sfpq (Splicing factor proline and glutamine-rich), Xenopus tropicalis

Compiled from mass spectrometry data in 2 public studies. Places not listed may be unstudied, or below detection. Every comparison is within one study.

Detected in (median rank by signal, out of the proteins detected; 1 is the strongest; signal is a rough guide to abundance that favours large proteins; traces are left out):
toe tip; rank 530 of 2300 (1 study)
toe tip with claw; rank 640 of 2100 (1 study)
embryo; rank 1000 of 1900 (1 study)
back skin; rank 1200 of 2100 (1 study)

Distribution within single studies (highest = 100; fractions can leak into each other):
toe tip 100, toe tip with claw 74, back skin 17

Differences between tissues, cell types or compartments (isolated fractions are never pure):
Xenopus tropicalis; clawless outer toe tips vs back skin: 5.2× higher (n=3)
Xenopus tropicalis; clawed inner toe tips vs back skin: 4.1× higher (n=3)